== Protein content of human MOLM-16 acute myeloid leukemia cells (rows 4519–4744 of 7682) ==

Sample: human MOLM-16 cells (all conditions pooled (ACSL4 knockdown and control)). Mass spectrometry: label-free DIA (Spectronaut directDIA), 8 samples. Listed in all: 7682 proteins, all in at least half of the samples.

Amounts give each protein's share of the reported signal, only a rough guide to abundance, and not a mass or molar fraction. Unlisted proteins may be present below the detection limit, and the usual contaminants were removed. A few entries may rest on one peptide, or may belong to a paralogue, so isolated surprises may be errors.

Amyloid-beta A4 precursor protein-binding family A member 1 (APBA1) [Q02410]: 13 ppm; Cyclin-dependent kinase 11A (CDK11A) [Q9UQ88]: 13 ppm; Secretory carrier-associated membrane protein 4 (SCAMP4) [Q969E2]: 13 ppm; Zinc transporter ZIP3 (SLC39A3) [Q9BRY0]: 13 ppm; Disco-interacting protein 2 homolog C (DIP2C) [Q9Y2E4]: 13 ppm; Palmitoyltransferase ZDHHC2 (ZDHHC2) [Q9UIJ5]: 13 ppm; Zinc finger protein 724 (ZNF724) [A8MTY0]: 13 ppm; Serine/threonine-protein kinase 38-like (STK38L) [Q9Y2H1]: 13 ppm; Mitochondrial intermembrane space import and assembly protein 40 (CHCHD4) [Q8N4Q1]: 13 ppm; RAD51-associated protein 1 (RAD51AP1) [Q96B01]: 13 ppm; Serum paraoxonase/arylesterase 2 (PON2) [Q15165]: 13 ppm; Ras GTPase-activating protein 1 (RASA1) [P20936]: 13 ppm; WD repeat domain phosphoinositide-interacting protein 4 (WDR45) [Q9Y484]: 13 ppm; Inositol-tetrakisphosphate 1-kinase (ITPK1) [Q13572]: 13 ppm; Intercellular adhesion molecule 2 (ICAM2) [P13598]: 13 ppm; Protein EFR3 homolog A (EFR3A) [Q14156]: 13 ppm; Protein THEMIS2 (THEMIS2) [Q5TEJ8]: 13 ppm; Apoptosis-stimulating of p53 protein 2 (TP53BP2) [Q13625]: 13 ppm; WD repeat-containing protein 81 (WDR81) [Q562E7]: 13 ppm; Putative ATP-dependent DNA helicase DDX11-like protein 8 (DDX11L8) [A8MPP1]: 13 ppm; Cleavage and polyadenylation specificity factor subunit 4 (CPSF4) [O95639]: 13 ppm; Arginine-hydroxylase NDUFAF5, mitochondrial (NDUFAF5) [Q5TEU4]: 13 ppm; FERM, ARHGEF and pleckstrin domain-containing protein 1 (FARP1) [Q9Y4F1]: 13 ppm; tRNA (guanosine(18)-2'-O)-methyltransferase TARBP1 (TARBP1) [Q13395]: 13 ppm; tRNA:m(4)X modification enzyme TRM13 homolog (TRMT13) [Q9NUP7]: 13 ppm.
Tubulin-specific chaperone cofactor E-like protein (TBCEL) [Q5QJ74]: 13 ppm; Charged multivesicular body protein 6 (CHMP6) [Q96FZ7]: 13 ppm; Calcium-binding and coiled-coil domain-containing protein 2 (CALCOCO2) [Q13137]: 13 ppm; 5'(3')-deoxyribonucleotidase, cytosolic type (NT5C) [Q8TCD5]: 13 ppm; Breakpoint cluster region protein (BCR) [P11274]: 13 ppm; Hyaluronidase-3 (HYAL3) [O43820]: 13 ppm; Immediate early response 3-interacting protein 1 (IER3IP1) [Q9Y5U9]: 13 ppm; Transcriptional regulator Kaiso (ZBTB33) [Q86T24]: 13 ppm; Golgi SNAP receptor complex member 2 (GOSR2) [O14653]: 13 ppm; Amyloid-beta precursor protein (APP) [P05067]: 13 ppm; Coiled-coil domain-containing protein 71L (CCDC71L) [Q8N9Z2]: 13 ppm; Signal peptidase complex catalytic subunit SEC11C (SEC11C) [Q9BY50]: 13 ppm; Serine/threonine-protein kinase ULK3 (ULK3) [Q6PHR2]: 13 ppm; Misshapen-like kinase 1 (MINK1) [Q8N4C8]: 13 ppm; Protein UXT (UXT) [Q9UBK9]: 13 ppm; WD repeat and coiled-coil-containing protein (WDCP) [Q9H6R7]: 13 ppm; Plasmanylethanolamine desaturase 1 (PEDS1) [A5PLL7]: 13 ppm; DDB1- and CUL4-associated factor 15 (DCAF15) [Q66K64]: 13 ppm; DNA replication complex GINS protein SLD5 (GINS4) [Q9BRT9]: 13 ppm; Acyl-coenzyme A thioesterase THEM4 (THEM4) [Q5T1C6]: 13 ppm; NF-kappa-B-activating protein (NKAP) [Q8N5F7]: 13 ppm; Calcium/calmodulin-dependent protein kinase type II subunit beta (CAMK2B) [Q13554]: 13 ppm; Nuclear receptor subfamily 2 group C member 2 (NR2C2) [P49116]: 13 ppm; Serine protease 57 (PRSS57) [Q6UWY2]: 13 ppm; Rhombotin-2 (LMO2) [P25791]: 13 ppm.
Rap1 GTPase-activating protein 2 (RAP1GAP2) [Q684P5]: 13 ppm; Intersectin-1 (ITSN1) [Q15811]: 12 ppm; UPF0688 protein C1orf174 (C1orf174) [Q8IYL3]: 12 ppm; Acetyl-coenzyme A synthetase, cytoplasmic (ACSS2) [Q9NR19]: 12 ppm; NADH dehydrogenase [ubiquinone] iron-sulfur protein 8, mitochondrial (NDUFS8) [O00217]: 12 ppm; Nicotinate phosphoribosyltransferase (NAPRT) [Q6XQN6]: 12 ppm; Prolyl endopeptidase-like (PREPL) [Q4J6C6]: 12 ppm; Transmembrane 7 superfamily member 3 (TM7SF3) [Q9NS93]: 12 ppm; Bridging integrator 2 (BIN2) [Q9UBW5]: 12 ppm; PIH1 domain-containing protein 1 (PIH1D1) [Q9NWS0]: 12 ppm; UPF0235 protein C15orf40 (C15orf40) [Q8WUR7]: 12 ppm; Lysine-specific demethylase 4B (KDM4B) [O94953]: 12 ppm; Methyl-CpG-binding protein 2 (MECP2) [P51608]: 12 ppm; EEF1A lysine methyltransferase 4 (EEF1AKMT4) [P0DPD7]: 12 ppm; Ras-related protein Ral-A (RALA) [P11233]: 12 ppm; Ubiquitin-conjugating enzyme E2 R1 (CDC34) [P49427]: 12 ppm; Epithelial-stromal interaction protein 1 (EPSTI1) [Q96J88]: 12 ppm; Glucose-6-phosphate exchanger SLC37A4 (SLC37A4) [O43826]: 12 ppm; Secretory carrier-associated membrane protein 1 (SCAMP1) [O15126]: 12 ppm; Caspase activity and apoptosis inhibitor 1 (CAAP1) [Q9H8G2]: 12 ppm; Protocadherin-11 X-linked (PCDH11X/PCDH11Y) [Q9BZA7]: 12 ppm; Probable proline--tRNA ligase, mitochondrial (PARS2) [Q7L3T8]: 12 ppm; Serine/threonine-protein phosphatase 2A 65 kDa regulatory subunit A beta isoform (PPP2R1B) [P30154]: 12 ppm; Protein TMED8 (TMED8) [Q6PL24]: 12 ppm; Kinetochore protein NDC80 homolog (NDC80) [O14777]: 12 ppm.
E3 ubiquitin-protein ligase TRIM32 (TRIM32) [Q13049]: 12 ppm; Ras GTPase-activating protein 3 (RASA3) [Q14644]: 12 ppm; Zinc finger FYVE domain-containing protein 26 (ZFYVE26) [Q68DK2]: 12 ppm; Phosphatidylinositol 3,4,5-trisphosphate-dependent Rac exchanger 1 protein (PREX1) [Q8TCU6]: 12 ppm; Agrin (AGRN) [O00468]: 12 ppm; NADH dehydrogenase [ubiquinone] 1 beta subcomplex subunit 5, mitochondrial (NDUFB5) [O43674]: 12 ppm; Peregrin (BRPF1) [P55201]: 12 ppm; Calcium uptake protein 1, mitochondrial (MICU1) [Q9BPX6]: 12 ppm; RNA binding protein fox-1 homolog 2 (RBFOX2) [O43251]: 12 ppm; Caspase-10 (CASP10) [Q92851]: 12 ppm; Activated RNA polymerase II transcriptional coactivator p15 (SUB1) [P53999]: 12 ppm; UPF0538 protein C2orf76 (C2orf76) [Q3KRA6]: 12 ppm; Mitochondrial intermediate peptidase (MIPEP) [Q99797]: 12 ppm; LIM and calponin homology domains-containing protein 1 (LIMCH1) [Q9UPQ0]: 12 ppm; Inositol polyphosphate 1-phosphatase (INPP1) [P49441]: 12 ppm; Vacuolar protein sorting-associated protein 41 homolog (VPS41) [P49754]: 12 ppm; NF-kappa-B inhibitor-interacting Ras-like protein 2 (NKIRAS2) [Q9NYR9]: 12 ppm; Rab11 family-interacting protein 1 (RAB11FIP1) [Q6WKZ4]: 12 ppm; Ras-related protein Rab-3C (RAB3C) [Q96E17]: 12 ppm; Tyrosine-protein phosphatase non-receptor type 12 (PTPN12) [Q05209]: 12 ppm; Aldehyde dehydrogenase family 3 member A2 (ALDH3A2) [P51648]: 12 ppm; Erbin (ERBIN) [Q96RT1]: 12 ppm; Cytochrome c oxidase subunit 7B, mitochondrial (COX7B) [P24311]: 12 ppm; Phosphatidylinositol 4,5-bisphosphate 3-kinase catalytic subunit alpha isoform (PIK3CA) [P42336]: 12 ppm; tRNA (adenine(58)-N(1))-methyltransferase, mitochondrial (TRMT61B) [Q9BVS5]: 12 ppm.
TBC1 domain family member 4 (TBC1D4) [O60343]: 12 ppm; Leucine carboxyl methyltransferase 1 (LCMT1) [Q9UIC8]: 12 ppm; Zinc finger CCCH domain-containing protein 7A (ZC3H7A) [Q8IWR0]: 12 ppm; SLAM family member 5 (CD84) [Q9UIB8]: 12 ppm; Cell division cycle 7-related protein kinase (CDC7) [O00311]: 12 ppm; Anaphase-promoting complex subunit 2 (ANAPC2) [Q9UJX6]: 12 ppm; Nuclear autoantigen Sp-100 (SP100) [P23497]: 12 ppm; Phosphatidylcholine:ceramide cholinephosphotransferase 1 (SGMS1) [Q86VZ5]: 12 ppm; Plastin-1 (PLS1) [Q14651]: 12 ppm; Mammalian ependymin-related protein 1 (EPDR1) [Q9UM22]: 12 ppm; Transmembrane protein 222 (TMEM222) [Q9H0R3]: 12 ppm; Mitochondrial import receptor subunit TOM5 homolog (TOMM5) [Q8N4H5]: 12 ppm; Adrenodoxin, mitochondrial (FDX1) [P10109]: 12 ppm; PAN2-PAN3 deadenylation complex catalytic subunit PAN2 (PAN2) [Q504Q3]: 12 ppm; Protein lin-7 homolog A (LIN7A) [O14910]: 12 ppm; Peroxisomal biogenesis factor 3 (PEX3) [P56589]: 12 ppm; NAD-dependent protein deacetylase sirtuin-1 (SIRT1) [Q96EB6]: 12 ppm; Adenosine deaminase (ADA) [P00813]: 12 ppm; Unconventional myosin-Ib (MYO1B) [O43795]: 12 ppm; Rho-related GTP-binding protein RhoF (RHOF) [Q9HBH0]: 12 ppm; Aprataxin (APTX) [Q7Z2E3]: 12 ppm; Transcription factor JunD (JUND) [P17535]: 12 ppm; Ribitol 5-phosphate transferase FKRP (FKRP) [Q9H9S5]: 12 ppm; Putative heat shock protein HSP 90-beta 4 (HSP90AB4P) [Q58FF6]: 12 ppm; A-kinase anchor protein 13 (AKAP13) [Q12802]: 12 ppm.
Protein Wnt-5b (WNT5B) [Q9H1J7]: 12 ppm; DDB1- and CUL4-associated factor 5 (DCAF5) [Q96JK2]: 12 ppm; Protein kinase C alpha type (PRKCA) [P17252]: 12 ppm; Proton-coupled zinc antiporter SLC30A9, mitochondrial (SLC30A9) [Q6PML9]: 12 ppm; DENN domain-containing protein 1A (DENND1A) [Q8TEH3]: 12 ppm; GPN-loop GTPase 3 (GPN3) [Q9UHW5]: 12 ppm; Histone deacetylase complex subunit SAP130 (SAP130) [Q9H0E3]: 12 ppm; Histidine decarboxylase (HDC) [P19113]: 12 ppm; Sialate O-acetylesterase (SIAE) [Q9HAT2]: 12 ppm; Sortilin (SORT1) [Q99523]: 12 ppm; Progranulin (GRN) [P28799]: 12 ppm; Serine/threonine-protein kinase tousled-like 1 (TLK1) [Q9UKI8]: 12 ppm; ATPase family AAA domain-containing protein 2B (ATAD2B) [Q9ULI0]: 12 ppm; Single-stranded DNA-binding protein 4 (SSBP4) [Q9BWG4]: 12 ppm; Protein FAM83D (FAM83D) [Q9H4H8]: 12 ppm; U3 small nucleolar ribonucleoprotein protein MPP10 (MPHOSPH10) [O00566]: 12 ppm; Neuroserpin (SERPINI1) [Q99574]: 12 ppm; Mitochondrial ribonuclease P catalytic subunit (PRORP) [O15091]: 12 ppm; Glyceraldehyde-3-phosphate dehydrogenase, testis-specific (GAPDHS) [O14556]: 12 ppm; Probable RNA polymerase II nuclear localization protein SLC7A6OS (SLC7A6OS) [Q96CW6]: 12 ppm; Methionine--tRNA ligase, mitochondrial (MARS2) [Q96GW9]: 12 ppm; Ubiquitin-conjugating enzyme E2 H (UBE2H) [P62256]: 12 ppm; Proteasome assembly chaperone 4 (PSMG4) [Q5JS54]: 12 ppm; Nesprin-3 (SYNE3) [Q6ZMZ3]: 12 ppm; Transcription factor SPT20 homolog (SUPT20H) [Q8NEM7]: 12 ppm.
Vacuolar ATPase assembly integral membrane protein VMA21 (VMA21) [Q3ZAQ7]: 12 ppm; Trafficking protein particle complex subunit 12 (TRAPPC12) [Q8WVT3]: 12 ppm; Vesicle transport protein SFT2A (SFT2D1) [Q8WV19]: 12 ppm; Arylamine N-acetyltransferase 1 (NAT1) [P18440]: 12 ppm; Distal membrane-arm assembly complex protein 2 (DMAC2) [Q9NW81]: 12 ppm; Endophilin-B2 (SH3GLB2) [Q9NR46]: 12 ppm; E3 ubiquitin-protein ligase MIB1 (MIB1) [Q86YT6]: 12 ppm; WASH complex subunit 3 (WASHC3) [Q9Y3C0]: 12 ppm; Uridine-cytidine kinase-like 1 (UCKL1) [Q9NWZ5]: 12 ppm; Zinc finger protein 98 (ZNF98/ZNF492) [A6NK75]: 12 ppm; tRNA (32-2'-O)-methyltransferase regulator THADA (THADA) [Q6YHU6]: 12 ppm; Vacuolar protein-sorting-associated protein 36 (VPS36) [Q86VN1]: 12 ppm; Ubiquitin-conjugating enzyme E2 J1 (UBE2J1) [Q9Y385]: 12 ppm; Abasic site processing protein HMCES (HMCES) [Q96FZ2]: 12 ppm; Solute carrier family 12 member 4 (SLC12A4) [Q9UP95]: 12 ppm; Cytoskeleton-associated protein 4 (CKAP4) [Q07065]: 12 ppm; Tyrosine-protein phosphatase non-receptor type 9 (PTPN9) [P43378]: 12 ppm; Ataxin-7-like protein 3 (ATXN7L3) [Q14CW9]: 12 ppm; Leukocyte receptor cluster member 8 (LENG8) [Q96PV6]: 12 ppm; Tetratricopeptide repeat protein 19, mitochondrial (TTC19) [Q6DKK2]: 12 ppm; DENN domain-containing protein 10 (DENND10) [Q8TCE6]: 12 ppm; Protein Daple (CCDC88C) [Q9P219]: 12 ppm; Protection of telomeres protein 1 (POT1) [Q9NUX5]: 12 ppm; Rho family-interacting cell polarization regulator 1 (RIPOR1) [Q6ZS17]: 12 ppm; Serine hydroxymethyltransferase, cytosolic (SHMT1) [P34896]: 12 ppm.
PAS domain-containing serine/threonine-protein kinase (PASK) [Q96RG2]: 12 ppm; Box C/D snoRNA protein 1 (ZNHIT6) [Q9NWK9]: 12 ppm; Protein SHQ1 homolog (SHQ1) [Q6PI26]: 12 ppm; G1/S-specific cyclin-D3 (CCND3) [P30281]: 12 ppm; C2 domain-containing protein 5 (C2CD5) [Q86YS7]: 12 ppm; Periphilin-1 (PPHLN1) [Q8NEY8]: 12 ppm; Cytospin-B (SPECC1) [Q5M775]: 12 ppm; Beta-secretase 2 (BACE2) [Q9Y5Z0]: 12 ppm; Peflin (PEF1) [Q9UBV8]: 12 ppm; Peroxisomal ATPase PEX1 (PEX1) [O43933]: 12 ppm; Non-homologous end-joining factor 1 (NHEJ1) [Q9H9Q4]: 12 ppm; DnaJ homolog subfamily C member 17 (DNAJC17) [Q9NVM6]: 12 ppm; Arginine/serine-rich coiled-coil protein 2 (RSRC2) [Q7L4I2]: 12 ppm; ADP-ribosylation factor-like protein 6-interacting protein 6 (ARL6IP6) [Q8N6S5]: 12 ppm; PHD finger protein 19 (PHF19) [Q5T6S3]: 12 ppm; Phenylethanolamine N-methyltransferase (PNMT) [P11086]: 12 ppm; Inhibitor of growth protein 2 (ING2) [Q9H160]: 12 ppm; AT-rich interactive domain-containing protein 4B (ARID4B) [Q4LE39]: 12 ppm; Ribonuclease P/MRP protein subunit POP5 (POP5) [Q969H6]: 12 ppm; SH3 domain-binding protein 1 (SH3BP1) [Q9Y3L3]: 12 ppm; MIT domain-containing protein 1 (MITD1) [Q8WV92]: 12 ppm; DNA excision repair protein ERCC-5 (ERCC5) [P28715]: 12 ppm; E3 ubiquitin-protein ligase RNF169 (RNF169) [Q8NCN4]: 12 ppm; Major prion protein (PRNP) [P04156]: 12 ppm; Forkhead box protein L2 (FOXL2) [P58012]: 12 ppm.
Holliday junction recognition protein (HJURP) [Q8NCD3]: 12 ppm; NFX1-type zinc finger-containing protein 1 (ZNFX1) [Q9P2E3]: 12 ppm; BET1 homolog (BET1) [O15155]: 12 ppm; Peroxynitrite isomerase THAP4 (THAP4) [Q8WY91]: 12 ppm; Metal cation symporter ZIP8 (SLC39A8) [Q9C0K1]: 12 ppm; Peroxisomal targeting signal 1 receptor (PEX5) [P50542]: 12 ppm; Presenilin-associated rhomboid-like protein, mitochondrial (PARL) [Q9H300]: 12 ppm; N-acetylglucosamine-1-phosphotransferase subunit gamma (GNPTG) [Q9UJJ9]: 12 ppm; Zinc finger protein 330 (ZNF330) [Q9Y3S2]: 12 ppm; ARL14 effector protein (ARL14EP) [Q8N8R7]: 12 ppm; CCHC-type zinc finger nucleic acid binding protein (CNBP) [P62633]: 12 ppm; Cyclin-dependent kinase 17 (CDK17) [Q00537]: 12 ppm; Mitogen-activated protein kinase 8 (MAPK8) [P45983]: 12 ppm; D-dopachrome decarboxylase (DDT) [P30046]: 12 ppm; Dysbindin (DTNBP1) [Q96EV8]: 12 ppm; Ras-related protein Rab-3A (RAB3A) [P20336]: 11 ppm; Metal cation symporter ZIP14 (SLC39A14) [Q15043]: 11 ppm; Protein bicaudal D homolog 2 (BICD2) [Q8TD16]: 11 ppm; Glycerol-3-phosphate dehydrogenase 1-like protein (GPD1L) [Q8N335]: 11 ppm; Mitoguardin 2 (MIGA2) [Q7L4E1]: 11 ppm; Charged multivesicular body protein 2b (CHMP2B) [Q9UQN3]: 11 ppm; Ras association domain-containing protein 5 (RASSF5) [Q8WWW0]: 11 ppm; E3 ubiquitin-protein ligase LRSAM1 (LRSAM1) [Q6UWE0]: 11 ppm; Rho GTPase-activating protein 24 (ARHGAP24) [Q8N264]: 11 ppm; Protein adenylyltransferase SelO, mitochondrial (SELENOO) [Q9BVL4]: 11 ppm.
Cip1-interacting zinc finger protein (CIZ1) [Q9ULV3]: 11 ppm.